Title: Ccnyl1 Cyclin-Y-like protein 1, Mus musculus [D3YUJ3]

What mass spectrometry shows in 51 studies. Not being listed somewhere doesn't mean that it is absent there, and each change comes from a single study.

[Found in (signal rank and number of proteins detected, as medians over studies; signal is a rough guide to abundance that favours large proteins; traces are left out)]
- primary neurons	no. 1900 of 9200 (1 study)
- testis	no. 1900 of 6600 (6 studies, 1200 to 4200)
- kidney glomerulus	no. 2800 of 8800 (1 study)
- posterior presomitic mesoderm	no. 3200 of 7800 (1 study)
- somites	no. 3300 of 7800 (1 study)
- cortex	no. 3000 of 6700 (1 study)
- anterior presomitic mesoderm	no. 3300 of 7800 (1 study)
- glomeruli	no. 3900 of 9700 (1 study)
- glomerulus	no. 3500 of 7400 (2 studies, 2900 to 4000)
- hepatoma cells	no. 3800 of 8600 (1 study)
- cerebral cortex	no. 3800 of 7000 (3 studies, 3700 to 5700)
- striatum	no. 4200 of 8300 (2 studies, 2600 to 5700)
- lung	no. 4400 of 9100 (3 studies, 3800 to 6200)
- embryonic fibroblasts	no. 4200 of 8000 (2 studies, 3500 to 4900)
- spinal cord stem cell cultures	no. 4200 of 7700 (1 study)
- cerebellum	no. 4000 of 6900 (1 study)
- cortical neurons	no. 3800 of 6000 (1 study)
- thoracic aorta	no. 4400 of 7900 (1 study)
- fibroblasts	no. 4600 of 7900 (1 study)
- MH22a cells	no. 4100 of 6300 (1 study)
- C2C12 cells	no. 4400 of 7200 (1 study)
- brain	no. 4500 of 7500 (6 studies, 2200 to 6500)
- subcutaneous white adipose tissue	no. 4100 of 6100 (1 study)
- hippocampus	no. 4500 of 6800 (5 studies, 2800 to 4700)
- retina	no. 4800 of 7700 (1 study)
- brain endothelial cells	no. 5000 of 7200 (1 study)
- thalamus	no. 5500 of 8800 (1 study)
- colon	no. 5900 of 8800 (1 study)
- liver	no. 6800 of 11000 (1 study)
- kidney	no. 7100 of 11000 (1 study)

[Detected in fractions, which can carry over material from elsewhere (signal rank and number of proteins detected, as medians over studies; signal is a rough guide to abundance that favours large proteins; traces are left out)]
- brain and spinal cord, myelin	no. 810 of 4400 (1 study)
- small intestinal epithelial cells, membranes	no. 1600 of 6400 (1 study)
- striatum, synaptosomes	no. 2100 of 7800 (1 study)

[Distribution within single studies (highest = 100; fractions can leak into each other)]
- fractions of 4T1 cells: small extracellular vesicles 100, motile vesicles 47, blebbisomes 34, large extracellular vesicles 14

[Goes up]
- neocortex lysate of CD-1 mice; E15.5 vs E14: 1.6× (n=3)
- murine T cells; hypoxia vs normoxia, wild type: 2.1× (n=4)

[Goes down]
- oocytes isolated from mouse ovaries; postnatal day 5 vs day 2: 2.2× (n=6)

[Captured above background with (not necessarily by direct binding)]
- streptavidin pull-downs of V5-FZD4-BioID from mouse bEnd.3 brain endothelial cells vs streptavidin pull-downs of GFP-BioID from mouse bEnd.3 brain endothelial cells; FZD4-BioID pull-down vs GFP-BioID pull-down: 3.3× (n=2)

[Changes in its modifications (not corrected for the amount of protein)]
- S111 phosphorylation (D3YUJ3): mouse Ba/F3 pro-B cells expressing JAK2; JAK2 V617F vs wild-type JAK2, both untreated: 2.9× higher (n=4)
- S118 phosphorylation (D3YUJ3): mouse 3T3-L1 adipocytes differentiated in culture; dexamethasone vs untreated, both insulin-stimulated: 1.8× lower (n=4)
- S118 phosphorylation (D3YUJ3): mouse 3T3-L1 adipocytes differentiated in culture; dexamethasone vs untreated, both unstimulated: 2× lower (n=4)
- S118 phosphorylation (D3YUJ3): mouse Ba/F3 pro-B cells expressing JAK2; JAK2 V617F vs wild-type JAK2, both untreated: 2.7× higher (n=4)
- S118 phosphorylation (D3YUJ3): mouse Ba/F3 pro-B cells expressing JAK2; EPO vs untreated, wild-type JAK2: 1.8× higher (n=4)
- S352 phosphorylation (D3YUJ3): mouse 3T3-L1 adipocytes differentiated in culture; dexamethasone vs untreated, both unstimulated: 1.6× lower (n=4)
- S352 phosphorylation (D3YUJ3): mouse Ba/F3 pro-B cells expressing JAK2; JAK2 V617F vs wild-type JAK2, both untreated: quantified only in V617F untreated (n=4)